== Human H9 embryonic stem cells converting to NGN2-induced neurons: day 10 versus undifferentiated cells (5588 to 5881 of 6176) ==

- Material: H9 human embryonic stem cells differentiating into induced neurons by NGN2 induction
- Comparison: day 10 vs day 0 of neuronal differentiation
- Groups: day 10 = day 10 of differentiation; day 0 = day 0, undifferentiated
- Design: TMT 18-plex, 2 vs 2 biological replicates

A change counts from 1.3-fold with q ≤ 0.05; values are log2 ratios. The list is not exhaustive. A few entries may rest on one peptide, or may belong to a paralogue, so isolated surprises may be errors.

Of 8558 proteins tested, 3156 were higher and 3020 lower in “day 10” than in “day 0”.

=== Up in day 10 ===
Gene	Name	Log2 ratio	Consistent replicates
MTHFR	Methylenetetrahydrofolate reductase (NADPH)	+0.5	2/2
MSN	Moesin	+0.5	2/2
FAM50A	Protein FAM50A	+0.5	2/2
EEPD1	Endonuclease/exonuclease/phosphatase family domain-containing protein 1	+0.5	2/2
DGLUCY	D-glutamate cyclase, mitochondrial	+0.5	2/2
APOO	MICOS complex subunit MIC26	+0.5	2/2
KRIT1	Krev interaction trapped protein 1	+0.5	2/2
MEPCE	7SK snRNA methylphosphate capping enzyme	+0.5	2/2
MAP6D1	MAP6 domain-containing protein 1	+0.5	2/2
GTF2A1	Transcription initiation factor IIA subunit 1	+0.5	2/2
WDR41	WD repeat-containing protein 41	+0.5	2/2
UBL5	Ubiquitin-like protein 5	+0.5	2/2
PAQR7	Membrane progestin receptor alpha	+0.5	2/2
VAPA	Vesicle-associated membrane protein-associated protein A	+0.5	2/2
STAT1	Signal transducer and activator of transcription 1-alpha/beta	+0.5	2/2
PPP4R2	Serine/threonine-protein phosphatase 4 regulatory subunit 2	+0.5	2/2
NCOA7	Nuclear receptor coactivator 7	+0.5	2/2
XPR1	Solute carrier family 53 member 1	+0.5	2/2
HNRNPR	Heterogeneous nuclear ribonucleoprotein R	+0.5	2/2
FAM120C	Constitutive coactivator of PPAR-gamma-like protein 2	+0.5	2/2
HADHB	Trifunctional enzyme subunit beta, mitochondrial	+0.5	2/2
CHMP5	Charged multivesicular body protein 5	+0.5	2/2
RGP1	RAB6A-GEF complex partner protein 2	+0.5	2/2
LRCH3	DISP complex protein LRCH3	+0.5	2/2
GMEB1	Glucocorticoid modulatory element-binding protein 1	+0.5	2/2
MTX2	Metaxin-2	+0.5	2/2
PAK3	Serine/threonine-protein kinase PAK 3	+0.5	2/2
MPLKIP	M-phase-specific PLK1-interacting protein	+0.5	2/2
VPS41	Vacuolar protein sorting-associated protein 41 homolog	+0.5	2/2
CTNS	Cystinosin	+0.5	2/2
RNASEH2A	Ribonuclease H2 subunit A	+0.5	2/2
SPSB3	SPRY domain-containing SOCS box protein 3	+0.5	2/2
ME2	NAD-dependent malic enzyme, mitochondrial	+0.5	2/2
ZDHHC18	Palmitoyltransferase ZDHHC18	+0.5	2/2
SH3GLB1	Endophilin-B1	+0.5	2/2
NAPG	Gamma-soluble NSF attachment protein	+0.5	2/2
ACTMAP	Actin maturation protease	+0.5	2/2
OTULINL	Inactive ubiquitin thioesterase OTULINL	+0.5	2/2
MYO10	Unconventional myosin-X	+0.5	2/2
AP2S1	AP-2 complex subunit sigma	+0.5	2/2
PPP2R5D	Serine/threonine-protein phosphatase 2A 56 kDa regulatory subunit delta isoform	+0.5	2/2
BLOC1S6	Biogenesis of lysosome-related organelles complex 1 subunit 6	+0.5	2/2
TMEM263	Transmembrane protein 263	+0.5	2/2
PDCD5	Programmed cell death protein 5	+0.5	2/2
RSPRY1	RING finger and SPRY domain-containing protein 1	+0.5	2/2
FBN2	Fibrillin-2	+0.5	2/2
DLST	Dihydrolipoyllysine-residue succinyltransferase component of 2-oxoglutarate dehydrogenase complex, mitochondrial	+0.5	2/2
IGF2BP2	Insulin-like growth factor 2 mRNA-binding protein 2	+0.5	2/2
ERGIC2	Endoplasmic reticulum-Golgi intermediate compartment protein 2	+0.5	2/2
MAN1A2	Mannosyl-oligosaccharide 1,2-alpha-mannosidase IB	+0.5	2/2
ARPC5	Actin-related protein 2/3 complex subunit 5	+0.5	2/2
SMTNL2	Smoothelin-like protein 2	+0.5	2/2
FKBP5	Peptidyl-prolyl cis-trans isomerase FKBP5	+0.5	2/2
BLTP1	Bridge-like lipid transfer protein family member 1	+0.5	2/2
SPHK2	Sphingosine kinase 2	+0.5	2/2
SLC25A21	Mitochondrial 2-oxodicarboxylate carrier	+0.5	2/2
UBQLN2	Ubiquilin-2	+0.5	2/2
CCDC25	Coiled-coil domain-containing protein 25	+0.5	2/2
ATP2A2	Sarcoplasmic/endoplasmic reticulum calcium ATPase 2	+0.5	2/2
ZBTB10	Zinc finger and BTB domain-containing protein 10	+0.5	2/2
TMEM259	Membralin	+0.5	2/2
ACOT2	Acyl-coenzyme A thioesterase 2, mitochondrial	+0.5	2/2
NDST2	Bifunctional heparan sulfate N-deacetylase/N-sulfotransferase 2	+0.5	2/2
DNAJB4	DnaJ homolog subfamily B member 4	+0.5	2/2
CEBPG	CCAAT/enhancer-binding protein gamma	+0.5	2/2
DPY19L1	Protein C-mannosyl-transferase DPY19L1	+0.5	2/2
GGNBP2	Gametogenetin-binding protein 2	+0.5	2/2
SMCR8	Guanine nucleotide exchange protein SMCR8	+0.5	2/2
SFXN5	Sideroflexin-5	+0.5	2/2
KAT6A	Histone acetyltransferase KAT6A	+0.5	2/2
ABI2	Abl interactor 2	+0.5	2/2
TXNL1	Thioredoxin-like protein 1	+0.5	2/2
C7orf25	UPF0415 protein C7orf25	+0.5	2/2
SEC13	Protein SEC13 homolog	+0.5	2/2
EPS15	Epidermal growth factor receptor substrate 15	+0.5	2/2
CIC	Protein capicua homolog	+0.5	2/2
CZIB	CXXC motif containing zinc binding protein	+0.5	2/2
GHITM	Growth hormone-inducible transmembrane protein	+0.5	2/2
TAF9B	Transcription initiation factor TFIID subunit 9B	+0.5	2/2
RNF121	E3 ubiquitin ligase RNF121	+0.5	2/2
PDIA6	Protein disulfide-isomerase A6	+0.5	2/2
DGAT1	Diacylglycerol O-acyltransferase 1	+0.5	2/2
FSD1	Fibronectin type III and SPRY domain-containing protein 1	+0.5	2/2
NYNRIN	Protein NYNRIN	+0.5	2/2
NPTXR	Neuronal pentraxin receptor	+0.5	2/2
TUBGCP4	Gamma-tubulin complex component 4	+0.5	2/2
SYNE2	Nesprin-2	+0.5	2/2
EXOC4	Exocyst complex component 4	+0.5	2/2
RWDD2A	RWD domain-containing protein 2A	+0.5	2/2
SORBS2	Sorbin and SH3 domain-containing protein 2	+0.5	2/2
TBCC	Tubulin-specific chaperone C	+0.5	2/2
STRN4	Striatin-4	+0.5	2/2
SAP130	Histone deacetylase complex subunit SAP130	+0.5	2/2
GMEB2	Glucocorticoid modulatory element-binding protein 2	+0.5	2/2
HS2ST1	Heparan sulfate 2-O-sulfotransferase 1	+0.5	2/2
CLPP	ATP-dependent Clp protease proteolytic subunit, mitochondrial	+0.5	2/2
MYDGF	Myeloid-derived growth factor	+0.5	2/2
UBR3	E3 ubiquitin-protein ligase UBR3	+0.5	2/2
DDI2	Protein DDI1 homolog 2	+0.5	2/2
SAR1B	Small COPII coat GTPase SAR1B	+0.5	2/2
VPS28	Vacuolar protein sorting-associated protein 28 homolog	+0.5	2/2
SELENBP1	Methanethiol oxidase	+0.5	2/2
TIMM17B	Mitochondrial import inner membrane translocase subunit Tim17-B	+0.5	2/2
SUCLA2	Succinate--CoA ligase [ADP-forming] subunit beta, mitochondrial	+0.5	2/2
PFDN6	Prefoldin subunit 6	+0.5	2/2
CTSA	Lysosomal protective protein	+0.5	2/2
SACS	Sacsin	+0.5	2/2
PFKFB3	6-phosphofructo-2-kinase/fructose-2,6-bisphosphatase 3	+0.5	2/2
HAUS7	HAUS augmin-like complex subunit 7	+0.5	2/2
TBCCD1	TBCC domain-containing protein 1	+0.5	2/2
RBM10	RNA-binding protein 10	+0.5	2/2
PRMT9	Protein arginine N-methyltransferase 9	+0.5	2/2
FRA10AC1	Protein FRA10AC1	+0.5	2/2
ZSCAN26	Zinc finger and SCAN domain-containing protein 26	+0.5	2/2
HMGN4	High mobility group nucleosome-binding domain-containing protein 4	+0.5	2/2
CPSF7	Cleavage and polyadenylation specificity factor subunit 7	+0.5	2/2
MBTPS1	Membrane-bound transcription factor site-1 protease	+0.5	2/2
ACAD8	Isobutyryl-CoA dehydrogenase, mitochondrial	+0.5	2/2
SMAP	Small acidic protein	+0.5	2/2
DIS3L2	DIS3-like exonuclease 2	+0.5	2/2
HIVEP1	Zinc finger protein 40	+0.5	2/2
MPDU1	Mannose-P-dolichol utilization defect 1 protein	+0.5	2/2
PRCP	Lysosomal Pro-X carboxypeptidase	+0.5	2/2
DOK1	Docking protein 1	+0.5	2/2
SETD1B	Histone-lysine N-methyltransferase SETD1B	+0.5	2/2
EEFSEC	Selenocysteine-specific elongation factor	+0.5	2/2
ACP1	Low molecular weight phosphotyrosine protein phosphatase	+0.5	2/2
SURF1	Surfeit locus protein 1	+0.5	2/2
FBXO22	F-box only protein 22	+0.5	2/2
PPP4R3A	Serine/threonine-protein phosphatase 4 regulatory subunit 3A	+0.5	2/2
GLA	Alpha-galactosidase A	+0.5	2/2
LAMTOR3	Ragulator complex protein LAMTOR3	+0.5	2/2
ZPR1	Zinc finger protein ZPR1	+0.5	2/2
KLHDC8B	Kelch domain-containing protein 8B	+0.5	2/2
CDC42BPA	Serine/threonine-protein kinase MRCK alpha	+0.5	2/2
RWDD2B	RWD domain-containing protein 2B	+0.5	2/2
FNIP1	Folliculin-interacting protein 1	+0.5	2/2
SOX4	Transcription factor SOX-4	+0.5	2/2
UBLCP1	Ubiquitin-like domain-containing CTD phosphatase 1	+0.5	2/2
TRAPPC10	Trafficking protein particle complex subunit 10	+0.5	2/2
IFI16	Gamma-interferon-inducible protein 16	+0.5	2/2
CEP120	Centrosomal protein of 120 kDa	+0.5	2/2
SKIC3	Superkiller complex protein 3	+0.5	2/2
SKIC8	Superkiller complex protein 8	+0.5	2/2
FBXL3	F-box/LRR-repeat protein 3	+0.5	2/2
EMD	Emerin	+0.5	2/2
CBLB	E3 ubiquitin-protein ligase CBL-B	+0.5	2/2

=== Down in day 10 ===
Gene name	Protein name	Log2 ratio	Consistent replicates
KPNA6	Importin subunit alpha-7	-0.5	2/2
ZNHIT6	Box C/D snoRNA protein 1	-0.5	2/2
WWC3	Protein WWC3	-0.5	2/2
HSPA8	Heat shock cognate 71 kDa protein	-0.5	2/2
GAN	Gigaxonin	-0.5	2/2
TBC1D17	TBC1 domain family member 17	-0.5	2/2
FAM120A	Constitutive coactivator of PPAR-gamma-like protein 1	-0.5	2/2
SMG7	Nonsense-mediated mRNA decay factor SMG7	-0.5	2/2
CBX3	Chromobox protein homolog 3	-0.5	2/2
L2HGDH	L-2-hydroxyglutarate dehydrogenase, mitochondrial	-0.5	2/2
MICU2	Calcium uptake protein 2, mitochondrial	-0.5	2/2
SNW1	SNW domain-containing protein 1	-0.5	2/2
LRWD1	Leucine-rich repeat and WD repeat-containing protein 1	-0.5	2/2
GNG5	Guanine nucleotide-binding protein G(I)/G(S)/G(O) subunit gamma-5	-0.5	2/2
INPP5B	Type II inositol 1,4,5-trisphosphate 5-phosphatase	-0.5	2/2
PPIL4	Peptidyl-prolyl cis-trans isomerase-like 4	-0.5	2/2
THOC5	THO complex subunit 5	-0.5	2/2
EMC10	ER membrane protein complex subunit 10	-0.5	2/2
SPRYD4	SPRY domain-containing protein 4	-0.5	2/2
KIFBP	KIF-binding protein	-0.4	2/2
TIMM23	Mitochondrial import inner membrane translocase subunit Tim23	-0.4	2/2
KLHL12	Kelch-like protein 12	-0.4	2/2
SMIM12	Small integral membrane protein 12	-0.4	2/2
LMTK2	Serine/threonine-protein kinase LMTK2	-0.4	2/2
TRAPPC3	Trafficking protein particle complex subunit 3	-0.4	2/2
CLASP2	Isoform of O75122, CLIP-associating protein 2	-0.4	2/2
UBE2Z	Ubiquitin-conjugating enzyme E2 Z	-0.4	2/2
CDR2L	Cerebellar degeneration-related protein 2-like	-0.4	2/2
NUP214	Nuclear pore complex protein Nup214	-0.4	2/2
AOX1	Aldehyde oxidase	-0.4	2/2
PATZ1	POZ-, AT hook-, and zinc finger-containing protein 1	-0.4	2/2
L3MBTL3	Lethal(3)malignant brain tumor-like protein 3	-0.4	2/2
SP4	Transcription factor Sp4	-0.4	2/2
CCT6A	T-complex protein 1 subunit zeta	-0.4	2/2
XPNPEP3	Xaa-Pro aminopeptidase 3	-0.4	2/2
SF3B6	Splicing factor 3B subunit 6	-0.4	2/2
CNOT2	CCR4-NOT transcription complex subunit 2	-0.4	2/2
SMC1A	Structural maintenance of chromosomes protein 1A	-0.4	2/2
POLR2E	DNA-directed RNA polymerases I, II, and III subunit RPABC1	-0.4	2/2
MRPS31	Small ribosomal subunit protein mS31	-0.4	2/2
STAG2	Cohesin subunit SA-2	-0.4	2/2
KIF4A	Chromosome-associated kinesin KIF4A	-0.4	2/2
SRP14	Signal recognition particle 14 kDa protein	-0.4	2/2
WDR25	WD repeat-containing protein 25	-0.4	2/2
TIMM21	Mitochondrial import inner membrane translocase subunit Tim21	-0.4	2/2
DNAH5	Dynein axonemal heavy chain 5	-0.4	2/2
PEAK1	Inactive tyrosine-protein kinase PEAK1	-0.4	2/2
FUZ	Protein fuzzy homolog	-0.4	2/2
SRA1	Steroid receptor RNA activator 1	-0.4	2/2
ANKS1A	Ankyrin repeat and SAM domain-containing protein 1A	-0.4	2/2
SRP72	Signal recognition particle subunit SRP72	-0.4	2/2
EFR3A	Protein EFR3 homolog A	-0.4	2/2
LYSMD2	LysM and putative peptidoglycan-binding domain-containing protein 2	-0.4	2/2
GIGYF2	GRB10-interacting GYF protein 2	-0.4	2/2
SERPING1	Plasma protease C1 inhibitor	-0.4	2/2
KPNA3	Importin subunit alpha-4	-0.4	2/2
MMTAG2	Multiple myeloma tumor-associated protein 2	-0.4	2/2
LRP6	Low-density lipoprotein receptor-related protein 6	-0.4	2/2
NOMO2	BOS complex subunit NOMO2	-0.4	2/2
EIF2B4	Translation initiation factor eIF2B subunit delta	-0.4	2/2
SRP54	Signal recognition particle subunit SRP54	-0.4	2/2
IGBP1	Immunoglobulin-binding protein 1	-0.4	2/2
UBN2	Ubinuclein-2	-0.4	2/2
GCLC	Glutamate--cysteine ligase catalytic subunit	-0.4	2/2
NSUN6	tRNA (cytosine(72)-C(5))-methyltransferase NSUN6	-0.4	2/2
PET117	Protein PET117 homolog, mitochondrial	-0.4	2/2
ZNF43	Zinc finger protein 43	-0.4	2/2
TMC7	Transmembrane channel-like protein 7	-0.4	2/2
CREG1	Protein CREG1	-0.4	2/2
PRPF4	U4/U6 small nuclear ribonucleoprotein Prp4	-0.4	2/2
DAGLB	Diacylglycerol lipase-beta	-0.4	2/2
GPATCH1	G patch domain-containing protein 1	-0.4	2/2
SAAL1	Protein SAAL1	-0.4	2/2
UQCRQ	Cytochrome b-c1 complex subunit 8	-0.4	2/2
ACP6	Lysophosphatidic acid phosphatase type 6	-0.4	2/2
MFSD10	Major facilitator superfamily domain-containing protein 10	-0.4	2/2
MRPL16	Large ribosomal subunit protein uL16m	-0.4	2/2
RAB13	Ras-related protein Rab-13	-0.4	2/2
LRP1	Prolow-density lipoprotein receptor-related protein 1	-0.4	2/2
PLOD3	Multifunctional procollagen lysine hydroxylase and glycosyltransferase LH3	-0.4	2/2
TOPBP1	DNA topoisomerase 2-binding protein 1	-0.4	2/2
IQCJ-SCHIP1	IQCJ-SCHIP1 readthrough transcript protein	-0.4	2/2
ATXN7L1	Ataxin-7-like protein 1	-0.4	2/2
GLYR1	Cytokine-like nuclear factor N-PAC	-0.4	2/2
PRRG1	Transmembrane gamma-carboxyglutamic acid protein 1	-0.4	2/2
UQCC1	Ubiquinol-cytochrome c reductase complex assembly factor 1	-0.4	2/2
TRMT2A	tRNA (uracil-5-)-methyltransferase homolog A	-0.4	2/2
PLCH1	1-phosphatidylinositol 4,5-bisphosphate phosphodiesterase eta-1	-0.4	2/2
CNOT11	CCR4-NOT transcription complex subunit 11	-0.4	2/2
MRPL43	Large ribosomal subunit protein mL43	-0.4	2/2
SV2A	Synaptic vesicle glycoprotein 2A	-0.4	2/2
THG1L	Probable tRNA(His) guanylyltransferase	-0.4	2/2
FARSA	Phenylalanine--tRNA ligase alpha subunit	-0.4	2/2
C8orf76	Uncharacterized protein C8orf76	-0.4	2/2
PARP2	Poly [ADP-ribose] polymerase 2	-0.4	2/2
PRMT7	Protein arginine N-methyltransferase 7	-0.4	2/2
SMPD2	Sphingomyelin phosphodiesterase 2	-0.4	2/2
EIF2B5	Translation initiation factor eIF2B subunit epsilon	-0.4	2/2
GALE	UDP-glucose 4-epimerase	-0.4	2/2
TOR1AIP2	Torsin-1A-interacting protein 2	-0.4	2/2
IQGAP3	Ras GTPase-activating-like protein IQGAP3	-0.4	2/2
MRPL58	Large ribosomal subunit protein mL62	-0.4	2/2
SIX5	Homeobox protein SIX5	-0.4	2/2
DNAJC1	DnaJ homolog subfamily C member 1	-0.4	2/2
YAE1	Protein YAE1 homolog	-0.4	2/2
TMED1	Transmembrane emp24 domain-containing protein 1	-0.4	2/2
SSX2IP	Afadin- and alpha-actinin-binding protein	-0.4	2/2
RAB3GAP2	Rab3 GTPase-activating protein non-catalytic subunit	-0.4	2/2
LTN1	E3 ubiquitin-protein ligase listerin	-0.4	2/2
ZNF280C	Zinc finger protein 280C	-0.4	2/2
PSMG2	Proteasome assembly chaperone 2	-0.4	2/2
YY1	Transcriptional repressor protein YY1	-0.4	2/2
DHX34	Probable ATP-dependent RNA helicase DHX34	-0.4	2/2
GSR	Glutathione reductase, mitochondrial	-0.4	2/2
ARHGAP31	Rho GTPase-activating protein 31	-0.4	2/2
SORT1	Sortilin	-0.4	2/2
MICU1	Calcium uptake protein 1, mitochondrial	-0.4	2/2
USP34	Ubiquitin carboxyl-terminal hydrolase 34	-0.4	2/2
SASH1	SAM and SH3 domain-containing protein 1	-0.4	2/2
GFER	FAD-linked sulfhydryl oxidase ALR	-0.4	2/2
KIRREL1	Kin of IRRE-like protein 1	-0.4	2/2
HUS1	Checkpoint protein HUS1	-0.4	2/2
MRPL13	Large ribosomal subunit protein uL13m	-0.4	2/2
CTNNBIP1	Beta-catenin-interacting protein 1	-0.4	2/2
CYB5A	Cytochrome b5	-0.4	2/2
CCDC71	Coiled-coil domain-containing protein 71	-0.4	2/2
SFR1	Swi5-dependent recombination DNA repair protein 1 homolog	-0.4	2/2
METTL2A	tRNA N(3)-cytidine methyltransferase METTL2A	-0.4	2/2
STX10	Syntaxin-10	-0.4	2/2
CNPY2	Protein canopy homolog 2	-0.4	2/2
EXD2	Exonuclease 3'-5' domain-containing protein 2	-0.4	2/2
MRPL45	Large ribosomal subunit protein mL45	-0.4	2/2
TXLNA	Alpha-taxilin	-0.4	2/2
MTR	Methionine synthase	-0.4	2/2
ABCF3	ATP-binding cassette sub-family F member 3	-0.4	2/2
WDR35	WD repeat-containing protein 35	-0.4	2/2
SYMPK	Symplekin	-0.4	2/2
SUGT1	Protein SGT1 homolog	-0.4	2/2
MDH1	Malate dehydrogenase, cytoplasmic	-0.4	2/2
MFAP1	Microfibrillar-associated protein 1	-0.4	2/2
BTRC	F-box/WD repeat-containing protein 1A	-0.4	2/2
MPP7	MAGUK p55 subfamily member 7	-0.4	2/2
PEDS1	Plasmanylethanolamine desaturase 1	-0.4	2/2
MED10	Mediator of RNA polymerase II transcription subunit 10	-0.4	2/2
PSMD14	26S proteasome non-ATPase regulatory subunit 14	-0.4	2/2
DTNB	Dystrobrevin beta	-0.4	2/2
CDC23	Cell division cycle protein 23 homolog	-0.4	2/2